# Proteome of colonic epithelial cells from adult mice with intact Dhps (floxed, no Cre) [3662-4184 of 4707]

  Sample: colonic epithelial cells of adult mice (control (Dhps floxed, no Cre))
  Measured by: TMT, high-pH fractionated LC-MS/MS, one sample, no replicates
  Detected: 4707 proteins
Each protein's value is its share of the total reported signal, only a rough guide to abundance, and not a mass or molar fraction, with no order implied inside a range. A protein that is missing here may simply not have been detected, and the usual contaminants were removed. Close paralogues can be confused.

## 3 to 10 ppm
Aaas (Aladin); Abcd1 (ATP-binding cassette sub-family D member 1); Abhd13 (Protein ABHD13); Abhd4 ((Lyso)-N-acylphosphatidylethanolamine lipase); Abraxas2 (BRISC complex subunit Abraxas 2); Adgre5 (Adhesion G protein-coupled receptor E5); Agfg2 (Arf-GAP domain and FG repeat-containing protein 2); Aldh7a1 (Alpha-aminoadipic semialdehyde dehydrogenase); Alox5 (Polyunsaturated fatty acid 5-lipoxygenase); Amdhd2 (N-acetylglucosamine-6-phosphate deacetylase); Anapc7 (Anaphase-promoting complex subunit 7); Ankmy2 (Ankyrin repeat and MYND domain-containing protein 2); Ap3s1 (AP-3 complex subunit sigma-1); Arhgap27 (Rho GTPase-activating protein 27).
Arhgef2 (Rho guanine nucleotide exchange factor 2); Arid4b (AT-rich interactive domain-containing protein 4B); Arl2 (ADP-ribosylation factor-like protein 2); Arl8a (ADP-ribosylation factor-like protein 8A); Armc8 (Armadillo repeat-containing protein 8); Armh3 (Armadillo-like helical domain-containing protein 3); Asap2 (Arf-GAP with SH3 domain, ANK repeat and PH domain-containing protein 2); Ascc1 (Activating signal cointegrator 1 complex subunit 1); Ascc3 (Activating signal cointegrator 1 complex subunit 3); Atf2 (Cyclic AMP-dependent transcription factor ATF-2); Atf7ip (Activating transcription factor 7-interacting protein 1); Atg5 (Autophagy protein 5); Atm (Serine-protein kinase ATM); Atrx (Transcriptional regulator ATRX).
B3galt4 (Beta-1,3-galactosyltransferase 4); B3galt6 (Beta-1,3-galactosyltransferase 6); Babam1 (BRISC and BRCA1-A complex member 1); Baiap2 (BAR/IMD domain-containing adapter protein 2); Bcar3 (Breast cancer anti-estrogen resistance protein 3 homolog); Bccip (BRCA2 and CDKN1A-interacting protein); Bcl2l1 (Bcl-2-like protein 1); Bin3 (Bridging integrator 3); Brcc3 (Lys-63-specific deubiquitinase BRCC36); Bst2 (Bone marrow stromal antigen 2); Btnl1 (Butyrophilin-like protein 1); Cactin (Splicing factor Cactin); Cap2 (Adenylyl cyclase-associated protein 2); Capn9 (Calpain-9).
Cbx5 (Chromobox protein homolog 5); Cc2d1a (Coiled-coil and C2 domain-containing protein 1A); Ccdc22 (Coiled-coil domain-containing protein 22); Ccdc6 (Coiled-coil domain-containing protein 6); Ccdc68 (Coiled-coil domain-containing protein 68); Ccdc88c (Protein Daple); Ccl6 (C-C motif chemokine 6); Cd2bp2 (CD2 antigen cytoplasmic tail-binding protein 2); Cd34 (Hematopoietic progenitor cell antigen CD34); Cd47 (Leukocyte surface antigen CD47); Cdc16 (Cell division cycle protein 16 homolog); Cdc27 (Cell division cycle protein 27 homolog); Cdk12 (Cyclin-dependent kinase 12); Cela2a (Chymotrypsin-like elastase family member 2A).
Cemip2 (Cell surface hyaluronidase); Cep131 (Centrosomal protein of 131 kDa); Chchd5 (Coiled-coil-helix-coiled-coil-helix domain-containing protein 5); Chchd7 (Coiled-coil-helix-coiled-coil-helix domain-containing protein 7); Chtop (Chromatin target of PRMT1 protein); Ckmt2 (Creatine kinase S-type, mitochondrial); Clec2d (C-type lectin domain family 2 member D); Clic6 (Chloride intracellular channel protein 6); Cmpk2 (UMP-CMP kinase 2, mitochondrial); Cmtr1 (Cap-specific mRNA (nucleoside-2'-O-)-methyltransferase 1); Cnksr3 (Connector enhancer of kinase suppressor of ras 3); Cnn2 (Calponin-2); Cnot10 (CCR4-NOT transcription complex subunit 10); Cops8 (COP9 signalosome complex subunit 8).
Cox10 (Protoheme IX farnesyltransferase, mitochondrial); Cpsf4 (Cleavage and polyadenylation specificity factor subunit 4); Ctbp1 (C-terminal-binding protein 1); Ctc1 (CST complex subunit CTC1); Cutc (Copper homeostasis protein cutC homolog); Cyp2f2 (Cytochrome P450 2F2); Czib (CXXC motif containing zinc binding protein); D8Ertd738e (Leydig cell tumor 10 kDa protein homolog); Dcaf1 (DDB1- and CUL4-associated factor 1); Dcaf7 (DDB1- and CUL4-associated factor 7); Dcp1a (mRNA-decapping enzyme 1A); Ddx18 (ATP-dependent RNA helicase DDX18); Ddx41 (Probable ATP-dependent RNA helicase DDX41); Dennd11 (DENN domain-containing protein 11).
Dennd2d (DENN domain-containing protein 2D); Dgka (Diacylglycerol kinase alpha); Dhx8 (ATP-dependent RNA helicase DHX8); Dip2b (Disco-interacting protein 2 homolog B); Dmd (Dystrophin); Dnajb14 (DnaJ homolog subfamily B member 14); Dnajb2 (DnaJ homolog subfamily B member 2); Dnttip1 (Deoxynucleotidyltransferase terminal-interacting protein 1); Dnttip2 (Deoxynucleotidyltransferase terminal-interacting protein 2); Dock6 (Dedicator of cytokinesis protein 6); Drap1 (Dr1-associated corepressor); Ebna1bp2 (Probable rRNA-processing protein EBP2); Eed (Polycomb protein EED); Efr3a (Protein EFR3 homolog A).
Ehmt2 (Histone-lysine N-methyltransferase EHMT2); Eif2b2 (Translation initiation factor eIF2B subunit beta); Eif4a2 (Eukaryotic initiation factor 4A-II); Elf1 (ETS-related transcription factor Elf-1); Elf3 (ETS-related transcription factor Elf-3); Elp2 (Elongator complex protein 2); Emg1 (Ribosomal RNA small subunit methyltransferase NEP1); Engase (Cytosolic endo-beta-N-acetylglucosaminidase); Eno3 (Beta-enolase); Entpd2 (Ectonucleoside triphosphate diphosphohydrolase 2); Ep400 (E1A-binding protein p400); Epn3 (Epsin-3); Ergic2 (Endoplasmic reticulum-Golgi intermediate compartment protein 2); Esf1 (ESF1 homolog).
Exoc3 (Exocyst complex component 3); Exoc5 (Exocyst complex component 5); Exoc6b (Exocyst complex component 6B); Exosc10 (Exosome complex component 10); Exosc2 (Exosome complex component RRP4); Exosc7 (Exosome complex exonuclease RRP42); Fam76b (Protein FAM76B); Fam83e (Protein FAM83E); Fbln1 (Fibulin-1); Fchsd2 (F-BAR and double SH3 domains protein 2); Fcsk (L-fucose kinase); Fermt2 (Fermitin family homolog 2); Fgb (Fibrinogen beta chain); Fgd4 (FYVE, RhoGEF and PH domain-containing protein 4).
Fhod1 (FH1/FH2 domain-containing protein 1); Fibp (Acidic fibroblast growth factor intracellular-binding protein); Fnbp1 (Formin-binding protein 1); Fnbp4 (Formin-binding protein 4); Fxr2 (RNA-binding protein FXR2); Galk1 (Galactokinase); Gatc (Glutamyl-tRNA(Gln) amidotransferase subunit C, mitochondrial); Gba2 (Non-lysosomal glucosylceramidase); Gbe1 (1,4-alpha-glucan-branching enzyme); Gcc1 (GRIP and coiled-coil domain-containing protein 1); Gde1 (Glycerophosphodiester phosphodiesterase 1); Gemin5 (Gem-associated protein 5); Gid8 (Glucose-induced degradation protein 8 homolog); Gmeb1 (Glucocorticoid modulatory element-binding protein 1).
Gnao1 (Guanine nucleotide-binding protein G(o) subunit alpha); Gnl2 (Nucleolar GTP-binding protein 2); Gnptg (N-acetylglucosamine-1-phosphotransferase subunit gamma); Grb7 (Growth factor receptor-bound protein 7); Gsdme (Gasdermin-E); Gstt2 (Glutathione S-transferase theta-2); Gtf2e1 (General transcription factor IIE subunit 1); Gtf2h1 (General transcription factor IIH subunit 1); Gtpbp10 (GTP-binding protein 10); Gtpbp4 (GTP-binding protein 4); H2-Ab1 (H-2 class II histocompatibility antigen, A beta chain); Hectd3 (E3 ubiquitin-protein ligase HECTD3); Hmga1 (High mobility group protein HMG-I/HMG-Y); Hook2 (Protein Hook homolog 2).
Hpgd (15-hydroxyprostaglandin dehydrogenase [NAD(+)]); Hypk (Huntingtin-interacting protein K); Iap (IgE-binding protein); Igbp1 (Immunoglobulin-binding protein 1); Igkv12-41 (Immunoglobulin kappa chain variable 12-41); Ikbip (Inhibitor of nuclear factor kappa-B kinase-interacting protein); Inf2 (Inverted formin-2); Ints10 (Integrator complex subunit 10); Ints11 (Integrator complex subunit 11); Ints2 (Integrator complex subunit 2); Ints5 (Integrator complex subunit 5); Ints6 (Integrator complex subunit 6); Itch (E3 ubiquitin-protein ligase Itchy); Itgb5 (Integrin beta-5).
Iws1 (Protein IWS1 homolog); Kif13a (Kinesin-like protein KIF13A); Kmt2d (Histone-lysine N-methyltransferase 2D); Kng1 (Kininogen-1); Kpna6 (Importin subunit alpha-7); Large2 (Xylosyl- and glucuronyltransferase LARGE2); Ldhb (L-lactate dehydrogenase B chain); Lipt2 (Octanoyl-[acyl-carrier-protein]:protein N-octanoyltransferase LIPT2, mitochondrial); Lrrc19 (Leucine-rich repeat-containing protein 19); Lrrc8e (Volume-regulated anion channel subunit LRRC8E); Lsg1 (Large subunit GTPase 1 homolog); Lsm14a (Protein LSM14 homolog A); Lyplal1 (Lysophospholipase-like protein 1); Lzic (Protein LZIC).
Map2k3 (Dual specificity mitogen-activated protein kinase kinase 3); Map2k4 (Dual specificity mitogen-activated protein kinase kinase 4); Mbnl3 (Muscleblind-like protein 3); Mcf2l (Guanine nucleotide exchange factor DBS); Mcts1 (Malignant T-cell-amplified sequence 1); Mcub (Calcium uniporter regulatory subunit MCUb, mitochondrial); Med10 (Mediator of RNA polymerase II transcription subunit 10); Med13 (Mediator of RNA polymerase II transcription subunit 13); Med8 (Mediator of RNA polymerase II transcription subunit 8); Mgrn1 (E3 ubiquitin-protein ligase MGRN1); Mical2 ([F-actin]-monooxygenase MICAL2); Miga2 (Mitoguardin 2); Mink1 (Misshapen-like kinase 1); Mios (GATOR2 complex protein MIOS).
Mmp9 (Matrix metalloproteinase-9); Morf4l1 (Mortality factor 4-like protein 1); Mpo (Myeloperoxidase); Mre11 (Double-strand break repair protein MRE11); Mtrfr (Mitochondrial translation release factor in rescue); Mvk (Mevalonate kinase); Myg1 (MYG1 exonuclease); Nars2 (Asparaginyl-tRNA synthetase); Nck1 (SH2/SH3 adapter protein Nck1); Ndst1 (Bifunctional heparan sulfate N-deacetylase/N-sulfotransferase 1); Necap1 (Adaptin ear-binding coat-associated protein 1); Nek9 (Serine/threonine-protein kinase Nek9); Nfia (Nuclear factor 1 A-type); Ngly1 (Peptide-N(4)-(N-acetyl-beta-glucosaminyl)asparagine amidase).
Nmi (N-myc-interactor); Nmral1 (NmrA-like family domain-containing protein 1); Noa1 (Nitric oxide-associated protein 1); Nosip (Nitric oxide synthase-interacting protein); Noxa1 (NADPH oxidase activator 1); Nsd3 (Histone-lysine N-methyltransferase NSD3); Nucks1 (Nuclear ubiquitous casein and cyclin-dependent kinase substrate 1); Nudt2 (Bis(5'-nucleosyl)-tetraphosphatase [asymmetrical]); Orai1 (Calcium release-activated calcium channel protein 1); Osbpl3 (Oxysterol-binding protein-related protein 3); P18528 (Ig heavy chain V region 6.96); P4ha1 (Prolyl 4-hydroxylase subunit alpha-1); Pafah1b2 (Platelet-activating factor acetylhydrolase IB subunit alpha2); Papola (Poly(A) polymerase alpha).
Parp12 (Protein mono-ADP-ribosyltransferase PARP12); Pawr (PRKC apoptosis WT1 regulator protein); Pcbd1 (Pterin-4-alpha-carbinolamine dehydratase); Pcyt2 (Ethanolamine-phosphate cytidylyltransferase); Pdss2 (All trans-polyprenyl-diphosphate synthase PDSS2); Pdxk (Pyridoxal kinase); Pex13 (Peroxisomal membrane protein PEX13); Pex19 (Peroxisomal biogenesis factor 19); Pex26 (Peroxisome assembly protein 26); Pex3 (Peroxisomal biogenesis factor 3); Pfkfb2 (6-phosphofructo-2-kinase/fructose-2,6-bisphosphatase 2); Phldb1 (Pleckstrin homology-like domain family B member 1); Pign (GPI ethanolamine phosphate transferase 1); Pik3c3 (Phosphatidylinositol 3-kinase catalytic subunit type 3).
Pik3r1 (Phosphatidylinositol 3-kinase regulatory subunit alpha); Pin4 (Peptidyl-prolyl cis-trans isomerase NIMA-interacting 4); Pir (Pirin); Pkn2 (Serine/threonine-protein kinase N2); Plekhg3 (Pleckstrin homology domain-containing family G member 3); Plod3 (Multifunctional procollagen lysine hydroxylase and glycosyltransferase LH3); Pml (Protein PML); Pnlip (Pancreatic triacylglycerol lipase); Poglut1 (Protein O-glucosyltransferase 1); Polr2d (DNA-directed RNA polymerase II subunit RPB4); Polr2f (DNA-directed RNA polymerases I, II, and III subunit RPABC2); Pomgnt1 (Protein O-linked-mannose beta-1,2-N-acetylglucosaminyltransferase 1); Ppfia2 (Liprin-alpha-2); Ppfibp1 (Liprin-beta-1).
Ppme1 (Protein phosphatase methylesterase 1); Ppp1r13b (Apoptosis-stimulating of p53 protein 1); Ppp1r21 (Protein phosphatase 1 regulatory subunit 21); Ppp1r8 (Nuclear inhibitor of protein phosphatase 1); Ppp2r2a (Serine/threonine-protein phosphatase 2A 55 kDa regulatory subunit B alpha isoform); Ppp2r5c (Serine/threonine-protein phosphatase 2A 56 kDa regulatory subunit gamma isoform); Ppp4c (Serine/threonine-protein phosphatase 4 catalytic subunit); Pptc7 (Protein phosphatase PTC7 homolog); Prelid1 (PRELI domain-containing protein 1, mitochondrial); Prelid3b (PRELI domain containing protein 3B); Prkg2 (cGMP-dependent protein kinase 2); Ptcd1 (Pentatricopeptide repeat-containing protein 1, mitochondrial); Ptgis (Prostacyclin synthase); Ptgr2 (Prostaglandin reductase 2).
Ptk2 (Focal adhesion kinase 1); Ptk2b (Protein-tyrosine kinase 2-beta); Ptk7 (Inactive tyrosine-protein kinase 7); Ptpn9 (Tyrosine-protein phosphatase non-receptor type 9); Ptprj (Receptor-type tyrosine-protein phosphatase eta); Pum1 (Pumilio homolog 1); Pusl1 (tRNA pseudouridine synthase-like 1); Qtrt1 (Queuine tRNA-ribosyltransferase catalytic subunit 1); Rab33b (Ras-related protein Rab-33B); Rabgap1l (Rab GTPase-activating protein 1-like); Ralgapa2 (Ral GTPase-activating protein subunit alpha-2); Rap1gap (Rap1 GTPase-activating protein 1); Rbfox2 (RNA binding protein fox-1 homolog 2); Rbm15b (Putative RNA-binding protein 15B).
Rbm42 (RNA-binding protein 42); Rbm7 (RNA-binding protein 7); Rbms2 (RNA-binding motif, single-stranded-interacting protein 2); Rcn1 (Reticulocalbin-1); Reg3b (Regenerating islet-derived protein 3-beta); Reps1 (RalBP1-associated Eps domain-containing protein 1); Rflnb (Refilin-B); Rfx1 (MHC class II regulatory factor RFX1); Rhoc (Rho-related GTP-binding protein RhoC); Riok3 (Serine/threonine-protein kinase RIO3); Ripk3 (Receptor-interacting serine/threonine-protein kinase 3); Rmc1 (Regulator of MON1-CCZ1 complex); Rmnd1 (Required for meiotic nuclear division protein 1 homolog); Rmnd5a (E3 ubiquitin-protein ligase RMND5A).
Rnase4 (Ribonuclease 4); Rnf149 (E3 ubiquitin-protein ligase RNF149); Rrp9 (U3 small nucleolar RNA-interacting protein 2); RtcA (RNA 3'-terminal phosphate cyclase); Sap130 (Histone deacetylase complex subunit SAP130); Saraf (Store-operated calcium entry-associated regulatory factor); Sec24a (Protein transport protein Sec24A); Selenos (Selenoprotein S); Sema4g (Semaphorin-4G); Septin8 (Septin-8); Serinc3 (Serine incorporator 3); Serpina1a (Alpha-1-antitrypsin 1-1); Setd3 (Actin-histidine N-methyltransferase); Sh3bp1 (SH3 domain-binding protein 1).
Sh3glb2 (Endophilin-B2); Shc1 (SHC-transforming protein 1); Sike1 (Suppressor of IKBKE 1); Slc12a8 (Solute carrier family 12 member 8); Slc15a1 (Solute carrier family 15 member 1); Slc23a2 (Solute carrier family 23 member 2); Slc25a17 (Peroxisomal membrane protein PMP34); Slc25a42 (Mitochondrial coenzyme A transporter SLC25A42); Slc27a2 (Long-chain fatty acid transport protein 2); Slc35f6 (Solute carrier family 35 member F6); Slc40a1 (Ferroportin); Slc5a3 (Sodium/myo-inositol cotransporter); Slc7a5 (Large neutral amino acids transporter small subunit 1); Slc7a6 (Y+L amino acid transporter 2).
Slc7a7 (Y+L amino acid transporter 1); Smap1 (Stromal membrane-associated protein 1); Smap2 (Stromal membrane-associated protein 2); Smim14 (Small integral membrane protein 14); Smim31 (Small integral membrane protein 31); Smn1 (Survival motor neuron protein); Sntb2 (Beta-2-syntrophin); Sowahc (Ankyrin repeat domain-containing protein SOWAHC); Sphk2 (Sphingosine kinase 2); Spryd7 (SPRY domain-containing protein 7); Srp14 (Signal recognition particle 14 kDa protein); Sst (Somatostatin); Stag1 (Cohesin subunit SA-1); Stat5b (Signal transducer and activator of transcription 5B).
Stk10 (Serine/threonine-protein kinase 10); Strn3 (Striatin-3); Strn4 (Striatin-4); Surf6 (Surfeit locus protein 6); Sytl4 (Synaptotagmin-like protein 4); Tacc2 (Transforming acidic coiled-coil-containing protein 2); Taf6 (Transcription initiation factor TFIID subunit 6); Tbk1 (Serine/threonine-protein kinase TBK1); Tex10 (Testis-expressed protein 10); Tfb2m (Dimethyladenosine transferase 2, mitochondrial); Thyn1 (Thymocyte nuclear protein 1); Tial1 (Nucleolysin TIAR); Timm23 (Mitochondrial import inner membrane translocase subunit Tim23); Tlk1 (Serine/threonine-protein kinase tousled-like 1).
Tmem223 (Transmembrane protein 223); Tmem259 (Membralin); Tmem260 (Protein O-mannosyl-transferase TMEM260); Tmem35a (Novel acetylcholine receptor chaperone); Tmem63b (Mechanosensitive cation channel TMEM63B); Tmprss2 (Transmembrane protease serine 2); Tns3 (Tensin-3); Tomm34 (Mitochondrial import receptor subunit TOM34); Tpk1 (Thiamine pyrophosphokinase 1); Tprn (Taperin); Trappc10 (Trafficking protein particle complex subunit 10); Trappc12 (Trafficking protein particle complex subunit 12); Trappc4 (Trafficking protein particle complex subunit 4); Trappc6b (Trafficking protein particle complex subunit 6B).
Trim2 (Tripartite motif-containing protein 2); Trim31 (E3 ubiquitin-protein ligase TRIM31); Triobp (TRIO and F-actin-binding protein); Ttc1 (Tetratricopeptide repeat protein 1); Ttc7a (Tetratricopeptide repeat protein 7A); Ttyh3 (Protein tweety homolog 3); Tut7 (Terminal uridylyltransferase 7); Twf2 (Twinfilin-2); Txnip (Thioredoxin-interacting protein); Ubap2 (Ubiquitin-associated protein 2); Ube2e3 (Ubiquitin-conjugating enzyme E2 E3); Ube2j1 (Ubiquitin-conjugating enzyme E2 J1); Ube4b (Ubiquitin conjugation factor E4 B); Ubl3 (Ubiquitin-like protein 3).
Unc93b1 (Protein unc-93 homolog B1); Usp4 (Ubiquitin carboxyl-terminal hydrolase 4); Utp3 (Something about silencing protein 10); Vipas39 (Spermatogenesis-defective protein 39 homolog); Vps16 (Vacuolar protein sorting-associated protein 16 homolog); Vps18 (Vacuolar protein sorting-associated protein 18 homolog); Vps33a (Vacuolar protein sorting-associated protein 33A); Vps35l (VPS35 endosomal protein-sorting factor-like); Vps41 (Vacuolar protein sorting-associated protein 41 homolog); Vps50 (Syndetin); Vps51 (Vacuolar protein sorting-associated protein 51 homolog); Vsig1 (V-set and immunoglobulin domain-containing protein 1); Vta1 (Vacuolar protein sorting-associated protein VTA1 homolog); Washc5 (WASH complex subunit 5).
Wbp2 (WW domain-binding protein 2); Wdr26 (WD repeat-containing protein 26); Yif1a (Protein YIF1A); Ythdc1 (YTH domain-containing protein 1); Ythdf2 (YTH domain-containing family protein 2); Zc3h4 (Zinc finger CCCH domain-containing protein 4); Zdhhc20 (Palmitoyltransferase ZDHHC20); Znf512 (Zinc finger protein 512); Znfx1 (NFX1-type zinc finger-containing protein 1); Zpr1 (Zinc finger protein ZPR1).

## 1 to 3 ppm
Acot4 (Peroxisomal succinyl-coenzyme A thioesterase); Acyp1 (Acylphosphatase-1); Aldh1a7 (Aldehyde dehydrogenase, cytosolic 1); Anks1a (Ankyrin repeat and SAM domain-containing protein 1A); Apbb1ip (Amyloid beta A4 precursor protein-binding family B member 1-interacting protein); Arhgef10l (Rho guanine nucleotide exchange factor 10-like protein); Arih1 (E3 ubiquitin-protein ligase ARIH1); Arrb1 (Beta-arrestin-1); Atp9b (Probable phospholipid-transporting ATPase IIB); B4galt3 (Beta-1,4-galactosyltransferase 3); Btd (Biotinidase); Ccdc25 (Coiled-coil domain-containing protein 25); Ccdc43 (Coiled-coil domain-containing protein 43); Ccnh (Cyclin-H); Ccnk (Cyclin-K); Cd55 (Complement decay-accelerating factor, GPI-anchored); Cnep1r1 (Nuclear envelope phosphatase-regulatory subunit 1); Coq8a (Atypical kinase COQ8A, mitochondrial); Cps1 (Carbamoyl-phosphate synthase [ammonia], mitochondrial); Creld1 (Protein disulfide isomerase Creld1); Cryzl1 (Quinone oxidoreductase-like protein 1); Cst3 (Cystatin-C); Cul4a (Cullin-4A); Cybb (NADPH oxidase 2); Dapk3 (Death-associated protein kinase 3); Dctn6 (Dynactin subunit 6); Ddr1 (Epithelial discoidin domain-containing receptor 1); Ddx47 (Probable ATP-dependent RNA helicase DDX47).
Dst (Dystonin); Eif2b4 (Translation initiation factor eIF2B subunit delta); Elmo3 (Engulfment and cell motility protein 3); Epb41l5 (Band 4.1-like protein 5); Ercc2 (General transcription and DNA repair factor IIH helicase subunit XPD); Esrp2 (Epithelial splicing regulatory protein 2); Exosc4 (Exosome complex component RRP41); Fadd (FAS-associated death domain protein); Fdx2 (Ferredoxin-2, mitochondrial); Foxp1 (Forkhead box protein P1); Galc (Galactocerebrosidase); Get4 (Golgi to ER traffic protein 4 homolog); Gpr89 (Golgi pH regulator); Gripap1 (GRIP1-associated protein 1); Gtpbp8 (GTP-binding protein 8); Gyg1 (Glycogenin-1); Heatr5a (HEAT repeat-containing protein 5A); Ibtk (Inhibitor of Bruton tyrosine kinase); Impa2 (Inositol monophosphatase 2); Ipo4 (Importin-4); Iqsec1 (IQ motif and SEC7 domain-containing protein 1); Keap1 (Kelch-like ECH-associated protein 1); Kpna4 (Importin subunit alpha-3); Lamc2 (Laminin subunit gamma-2); Leng8 (Leukocyte receptor cluster member 8 homolog); Lmbrd1 (Lysosomal cobalamin transport escort protein LMBD1); Lmf2 (Lipase maturation factor 2); Luc7l (Putative RNA-binding protein Luc7-like 1).
Lyrm7 (Complex III assembly factor LYRM7); Maco1 (Macoilin); Mark3 (MAP/microtubule affinity-regulating kinase 3); Mtmr6 (Phosphatidylinositol-3,5-bisphosphate 3-phosphatase MTMR6); Mtmr9 (Myotubularin-related protein 9); Nae1 (NEDD8-activating enzyme E1 regulatory subunit); Nip7 (60S ribosome subunit biogenesis protein NIP7 homolog); Nisch (Nischarin); Npepl1 (Probable aminopeptidase NPEPL1); Nudcd3 (NudC domain-containing protein 3); Ormdl1 (ORM1-like protein 1); Otud4 (OTU domain-containing protein 4); Pbdc1 (Protein PBDC1); Pbld1 (Phenazine biosynthesis-like domain-containing protein 1); Pik3r4 (Phosphoinositide 3-kinase regulatory subunit 4); Plcl2 (Inactive phospholipase C-like protein 2); Plekhf2 (Pleckstrin homology domain-containing family F member 2); Polr2i (DNA-directed RNA polymerase II subunit RPB9); Ppil4 (Peptidyl-prolyl cis-trans isomerase-like 4); Ppp1r37 (Protein phosphatase 1 regulatory subunit 37); Ppp4r1 (Serine/threonine-protein phosphatase 4 regulatory subunit 1); Ppwd1 (Peptidylprolyl isomerase domain and WD repeat-containing protein 1); Pus1 (Pseudouridylate synthase 1 homolog); Pus7 (Pseudouridylate synthase 7 homolog); Pzp (Pregnancy zone protein); Q9CPS8 (Small membrane A-kinase anchor protein); Rab20 (Ras-related protein Rab-20); Rabep2 (Rab GTPase-binding effector protein 2).
Rabggta (Geranylgeranyl transferase type-2 subunit alpha); Rapgef4 (Rap guanine nucleotide exchange factor 4); Rbm33 (RNA-binding protein 33); Rbp4 (Retinol-binding protein 4); Retnlg (Resistin-like gamma); Ring1 (E3 ubiquitin-protein ligase RING1); Rnf126 (E3 ubiquitin-protein ligase RNF126); Serpina3k (Serine protease inhibitor A3K); Setdb1 (Histone-lysine N-methyltransferase SETDB1); Sirt3 (NAD-dependent protein deacetylase sirtuin-3); Skap2 (Src kinase-associated phosphoprotein 2); Slc17a5 (Sialin); Slc25a16 (Solute carrier family 25 member 16); Slfn9 (Schlafen family member 9); Snf8 (Vacuolar-sorting protein SNF8); Sra1 (Steroid receptor RNA activator 1); Ssrp1 (FACT complex subunit SSRP1); Ssu72 (RNA polymerase II subunit A C-terminal domain phosphatase SSU72); Stap2 (Signal-transducing adaptor protein 2); Synj1 (Synaptojanin-1); Tgtp2 (T-cell-specific guanine nucleotide triphosphate-binding protein 2); Thnsl1 (Threonine synthase-like 1); Tmem253 (Transmembrane protein 253); Top2a (DNA topoisomerase 2-alpha); Top3b (DNA topoisomerase 3-beta-1); Tor1b (Torsin-1B); Trappc6a (Trafficking protein particle complex subunit 6A); Trim24 (Transcription intermediary factor 1-alpha).
Tspan14 (Tetraspanin-14); Tubgcp2 (Gamma-tubulin complex component 2); Usp24 (Ubiquitin carboxyl-terminal hydrolase 24); Vps37a (Vacuolar protein sorting-associated protein 37A); Vrk2 (Serine/threonine-protein kinase VRK2); Wtap (Pre-mRNA-splicing regulator WTAP); Yy1 (Transcriptional repressor protein YY1); Zc3hc1 (Zinc finger C3HC-type protein 1); Znf148 (Zinc finger protein 148).